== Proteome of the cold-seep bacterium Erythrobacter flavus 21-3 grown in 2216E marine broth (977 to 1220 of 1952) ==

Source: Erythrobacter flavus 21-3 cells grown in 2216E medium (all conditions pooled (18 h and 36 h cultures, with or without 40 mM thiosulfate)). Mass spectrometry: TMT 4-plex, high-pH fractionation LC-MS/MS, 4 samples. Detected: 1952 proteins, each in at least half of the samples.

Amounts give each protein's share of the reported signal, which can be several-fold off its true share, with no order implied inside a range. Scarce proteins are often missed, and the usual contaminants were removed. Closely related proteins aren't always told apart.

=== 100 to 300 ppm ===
- N-carbamoylputrescine amidase (aguB)
- allophanate hydrolase (atzF)
- outer membrane protein assembly factor BamE (bamE)
- ATP-dependent dethiobiotin synthetase BioD (bioD)
- cadmium-translocating P-type ATPase (cadA)
- cytochrome-c oxidase, cbb3-type subunit II (ccoO)
- ATP-dependent Clp protease adapter ClpS (clpS)
- cob(I)yrinic acid a,c-diamide adenosyltransferase (cobO)
- Flp pilus assembly protein CpaB (cpaB)
- HTH marR-type domain-containing protein (D0Y83_00255)
- ABC transporter substrate-binding protein (D0Y83_00295)
- ABC transporter ATP-binding protein (D0Y83_00305)
- efflux transporter outer membrane subunit (D0Y83_00705)
- acyl-CoA dehydrogenase (D0Y83_00730)
- Protein CR006 P-loop domain-containing protein (D0Y83_00910)
- glycerophosphodiester phosphodiesterase (D0Y83_01020)
- SDR family oxidoreductase (D0Y83_01055)
- EAL domain-containing protein (D0Y83_01095)
- mechanosensitive ion channel protein MscS (D0Y83_01210)
- acid phosphatase (D0Y83_01220)
- tRNA glutamyl-Q(34) synthetase GluQRS (D0Y83_01230)
- DUF3422 family protein (D0Y83_01350)
- ABC transporter substrate-binding protein (D0Y83_01375)
- Cytochrome c domain-containing protein (D0Y83_01390)
- cytochrome C (D0Y83_01395)
- DNA-binding response regulator (D0Y83_01415)
- mechanosensitive ion channel family protein (D0Y83_01940)
- GP-PDE domain-containing protein (D0Y83_02095)
- FAD-binding protein (D0Y83_02305)
- endonuclease (D0Y83_02325)
- AraC family transcriptional regulator (D0Y83_02360)
- homoserine dehydrogenase (D0Y83_02405)
- ligase-associated DNA damage response DEXH box helicase (D0Y83_02435)
- DUF2059 domain-containing protein (D0Y83_02440)
- pantoate--beta-alanine ligase (D0Y83_02465)
- SDR family NAD(P)-dependent oxidoreductase (D0Y83_02520)
- low specificity L-threonine aldolase (D0Y83_02530)
- dihydrofolate reductase (D0Y83_02575)
- bifunctional riboflavin kinase/FAD synthetase (D0Y83_02580)
- PhzF family phenazine biosynthesis protein (D0Y83_02680)
- UDP-N-acetylglucosamine 2-epimerase (non-hydrolyzing) (D0Y83_02715)
- 23S rRNA (pseudouridine(1915)-N(3))-methyltransferase RlmH (D0Y83_02745)
- septum formation protein Maf (D0Y83_02990)
- shikimate dehydrogenase (D0Y83_02995)
- CBS domain-containing protein (D0Y83_03040)
- sensor histidine kinase (D0Y83_03070)
- cysteine desulfurase (D0Y83_03205)
- DsbA family protein (D0Y83_03315)
- PAS domain-containing protein (D0Y83_03335)
- DUF2141 domain-containing protein (D0Y83_03340)
- Uracil-DNA glycosylase-like domain-containing protein (D0Y83_03685)
- peptide MFS transporter (D0Y83_03775)
- integration host factor subunit beta (D0Y83_03785)
- alpha/beta hydrolase (D0Y83_03850)
- alkaline phosphatase (D0Y83_03880)
- SDR family oxidoreductase (D0Y83_04015)
- phenylalanine 4-monooxygenase (D0Y83_04100)
- FAS1-like dehydratase domain-containing protein (D0Y83_04110)
- [protein-PII] uridylyltransferase (D0Y83_04280)
- acyltransferase (D0Y83_04330)
- SDR family NAD(P)-dependent oxidoreductase (D0Y83_04395)
- alpha/beta fold hydrolase (D0Y83_04440)
- dCTP deaminase (D0Y83_04570)
- glycerol-3-phosphate dehydrogenase (D0Y83_04580)
- S-methyl-5-thioadenosine phosphorylase (D0Y83_04585)
- Uncharacterized protein (D0Y83_04700)
- PRC-barrel domain containing protein (D0Y83_04805)
- SDR family oxidoreductase (D0Y83_04895)
- thioredoxin (D0Y83_05045)
- histidinol-phosphate transaminase (D0Y83_05080)
- bifunctional phosphopantothenoylcysteine decarboxylase/phosphopantothenate synthase (D0Y83_05145)
- L,D-transpeptidase (D0Y83_05250)
- isoaspartyl peptidase/L-asparaginase (D0Y83_05315)
- RlmE family RNA methyltransferase (D0Y83_05330)
- Ppx/GppA family phosphatase (D0Y83_05335)
- UPF0262 family protein (D0Y83_05400)
- SDR family NAD(P)-dependent oxidoreductase (D0Y83_05470)
- pyridine nucleotide-disulfide oxidoreductase (D0Y83_05590)
- (2Fe-2S)-binding protein (D0Y83_05710)
- xanthine dehydrogenase family protein molybdopterin-binding subunit (D0Y83_05720)
- Crp/Fnr family transcriptional regulator (D0Y83_05755)
- methyltransferase domain-containing protein (D0Y83_05850)
- PLP-dependent cysteine synthase family protein (D0Y83_06015)
- 6-phosphogluconolactonase (D0Y83_06040)
- alanine:cation symporter family protein (D0Y83_06115)
- methyl-accepting chemotaxis protein (D0Y83_06195)
- response regulator (D0Y83_06215)
- helix-turn-helix domain-containing protein (D0Y83_06365)
- phosphogluconate dehydratase (D0Y83_06395)
- EAL domain-containing protein (D0Y83_06405)
- DUF3297 family protein (D0Y83_06545)
- TonB-dependent receptor plug domain-containing protein (D0Y83_06570)
- monofunctional biosynthetic peptidoglycan transglycosylase (D0Y83_06605)
- histidine phosphotransferase (D0Y83_06630)
- ATP-binding cassette domain-containing protein (D0Y83_06725)
- acylase (D0Y83_06825)
- acetyl-CoA C-acyltransferase (D0Y83_06865)
- pilus assembly protein CpaE (D0Y83_06895)
- pilus assembly protein CpaD (D0Y83_06900)
- FAD-binding oxidoreductase (D0Y83_06925)
- homoserine kinase (D0Y83_06940)
- P-II family nitrogen regulator (D0Y83_07045)
- SH3 domain-containing protein (D0Y83_07055)
- Bax inhibitor-1/YccA family protein (D0Y83_07210)
- glutaminase (D0Y83_07225)
- replication-associated recombination protein A (D0Y83_07235)
- PAS domain-containing protein (D0Y83_07385)
- aminotransferase class V-fold PLP-dependent enzyme (D0Y83_07470)
- SDR family oxidoreductase (D0Y83_07560)
- sigma-54-dependent Fis family transcriptional regulator (D0Y83_07565)
- Right handed beta helix domain-containing protein (D0Y83_07600)
- TonB-dependent receptor-like beta-barrel domain-containing protein (D0Y83_07740)
- GNAT family N-acetyltransferase (D0Y83_07815)
- BolA family transcriptional regulator (D0Y83_07875)
- class I SAM-dependent rRNA methyltransferase (D0Y83_08030)
- TetR/AcrR family transcriptional regulator (D0Y83_08085)
- folate-binding protein (D0Y83_08090)
- Ancillary SecYEG translocon subunit/Cell division coordinator CpoB TPR domain-containing protein (D0Y83_08135)
- Anti-sigma factor (D0Y83_08355)
- amidohydrolase (D0Y83_08410)
- Lipoprotein (D0Y83_08480)
- site-specific integrase (D0Y83_08495)
- hydrogenase expression protein HupH (D0Y83_08545)
- 1-deoxy-D-xylulose-5-phosphate reductoisomerase (D0Y83_08625)
- DsbE family thiol:disulfide interchange protein (D0Y83_08685)
- heavy metal translocating P-type ATPase (D0Y83_08865)
- heavy metal translocating P-type ATPase (D0Y83_08960)
- PaaI family thioesterase (D0Y83_09165)
- TetR/AcrR family transcriptional regulator (D0Y83_09205)
- SDR family oxidoreductase (D0Y83_09335)
- Lipoprotein (D0Y83_09430)
- inositol monophosphatase (D0Y83_09620)
- low molecular weight phosphotyrosine protein phosphatase (D0Y83_09685)
- thiamine phosphate synthase (D0Y83_09875)
- isocitrate lyase (D0Y83_09930)
- alpha-hydroxy-acid oxidizing protein (D0Y83_10130)
- TetR/AcrR family transcriptional regulator (D0Y83_10225)
- 6,7-dimethyl-8-ribityllumazine synthase (D0Y83_10415)
- coproporphyrinogen III oxidase (D0Y83_10685)
- iron-sulfur cluster assembly scaffold protein (D0Y83_10765)
- alanine racemase (D0Y83_10775)
- AhpC/TSA family protein (D0Y83_10795)
- D-alanyl-D-alanine carboxypeptidase (D0Y83_10850)
- alpha/beta fold hydrolase (D0Y83_11170)
- DUF6680 domain-containing protein (D0Y83_11245)
- DUF2336 domain-containing protein (D0Y83_11350)
- SH3b domain-containing protein (D0Y83_11480)
- beta-ketoacyl-ACP synthase II (D0Y83_11495)
- amidotransferase 1, exosortase A system-associated (D0Y83_11580)
- general secretion pathway protein (D0Y83_11605)
- GNAT family N-acetyltransferase (D0Y83_11640)
- Uncharacterized protein (D0Y83_11650)
- class A beta-lactamase-related serine hydrolase (D0Y83_11760)
- CopY family transcriptional repressor (D0Y83_11855)
- SDR family oxidoreductase (D0Y83_11890)
- UDP-N-acetylmuramate--alanine ligase (D0Y83_12055)
- DUF808 domain-containing protein (D0Y83_12065)
- ATP-dependent zinc protease (D0Y83_12105)
- YncE family protein (D0Y83_12110)
- hypothetical protein (D0Y83_12240)
- phosphoribosylanthranilate isomerase (D0Y83_12305)
- acetyl-CoA carboxylase carboxyltransferase subunit beta (D0Y83_12320)
- Uncharacterized protein (D0Y83_12355)
- NAD-dependent epimerase/dehydratase family protein (D0Y83_12545)
- 4-hydroxy-tetrahydrodipicolinate synthase (D0Y83_12585)
- Uncharacterized protein (D0Y83_12765)
- 30S ribosomal protein S14 (D0Y83_12905)
- 50S ribosomal protein L29 (D0Y83_12930)
- Ppx/GppA family phosphatase (D0Y83_13065)
- D0Y83_13190
- MBL fold metallo-hydrolase (D0Y83_13240)
- thiol:disulfide oxidoreductase (D0Y83_13250)
- DUF1956 domain-containing protein (D0Y83_13265)
- pyridoxal-phosphate dependent enzyme (D0Y83_13280)
- class A beta-lactamase-related serine hydrolase (D0Y83_13460)
- aminopeptidase P family protein (D0Y83_13495)
- D-2-hydroxyacid dehydrogenase (D0Y83_13575)
- DUF4197 domain-containing protein (D0Y83_13605)
- serine protease (D0Y83_13660)
- HAD family hydrolase (D0Y83_13725)
- serine acetyltransferase (D0Y83_13740)
- DNA polymerase III subunit chi (D0Y83_13785)
- NUDIX hydrolase (D0Y83_13870)
- SDR family oxidoreductase (D0Y83_13875)
- DUF3617 domain-containing protein (D0Y83_13950)
- OmpA family protein (D0Y83_14015)
- four-helix bundle copper-binding protein (D0Y83_14030)
- Uncharacterized protein (D0Y83_14050)
- acetyl-CoA C-acyltransferase (D0Y83_14065)
- mechanosensitive ion channel protein (D0Y83_14115)
- thiolase domain-containing protein (D0Y83_14220)
- DUF1993 domain-containing protein (D0Y83_14250)
- PaaI family thioesterase (D0Y83_14305)
- BolA family transcriptional regulator (D0Y83_14440)
- VirB4 family type IV secretion/conjugal transfer ATPase (D0Y83_14525)
- aldo/keto reductase (D0Y83_14570)
- acyl-CoA dehydrogenase (D0Y83_14580)
- flagellar biosynthesis protein FlgL (D0Y83_14720)
- sigma-70 family RNA polymerase sigma factor (D0Y83_14810)
- PilZ domain-containing protein (D0Y83_14915)
- type 1 glutamine amidotransferase domain-containing protein (D0Y83_14975)
- GNAT family N-acetyltransferase (D0Y83_15010)
- class I SAM-dependent methyltransferase (D0Y83_15015)
- Helix-hairpin-helix domain-containing protein (D0Y83_15090)
- Fe2+-dependent dioxygenase (D0Y83_15205)
- transcriptional regulator (D0Y83_15230)
- efflux RND transporter periplasmic adaptor subunit (D0Y83_15375)
- N-acetyltransferase (D0Y83_15440)
- NADH:ubiquinone oxidoreductase subunit NDUFA12 (D0Y83_15530)
- methyltransferase domain-containing protein (D0Y83_15660)
- chromosome partitioning protein ParA (D0Y83_15685)
- elongation factor P (efp)
- 3-hydroxyacyl-[acyl-carrier-protein] dehydratase FabZ (fabZ)
- UDP-glucose 4-epimerase GalE (galE)
- imidazoleglycerol-phosphate dehydratase HisB (hisB)
- kynureninase (kynU)
- 2-isopropylmalate synthase (leuA)
- LPS export ABC transporter ATP-binding protein (lptB)
- methylenetetrahydrofolate reductase (metF)
- tRNA (N6-isopentenyl adenosine(37)-C2)-methylthiotransferase MiaB (miaB)
- peptide-methionine (R)-S-oxide reductase (msrB)
- UDP-N-acetylmuramoyl-L-alanine--D-glutamate ligase (murD)
- endonuclease III (nth)
- transcription antitermination factor NusB (nusB)
- 4-hydroxythreonine-4-phosphate dehydrogenase PdxA (pdxA)
- phage shock protein operon transcriptional activator (pspF)
- tRNA preQ1(34) S-adenosylmethionine ribosyltransferase-isomerase QueA (queA)
- 30S ribosome-binding factor RbfA (rbfA)
- ribosome maturation protein RimP (rimP)
- 30S ribosomal protein S18 (rpsR)
- RIP metalloprotease RseP (rseP)
- ribosome silencing factor (rsfS)
- Holliday junction branch migration protein RuvA (ruvA)
- protein-export chaperone SecB (secB)
- protein translocase subunit SecF (secF)
- preprotein translocase subunit SecY (secY)
- Fe-S cluster assembly protein SufB (sufB)
- thiamine-phosphate kinase (thiL)
- tRNA lysidine(34) synthetase TilS (tilS)
- protein TolQ (tolQ)
- tRNA (adenosine(37)-N6)-threonylcarbamoyltransferase complex dimerization subunit type 1 TsaB (tsaB)
- 2-polyprenylphenol 6-hydroxylase (ubiB)
- di-trans,poly-cis-decaprenylcistransferase (uppS)
- preprotein translocase subunit YajC (yajC)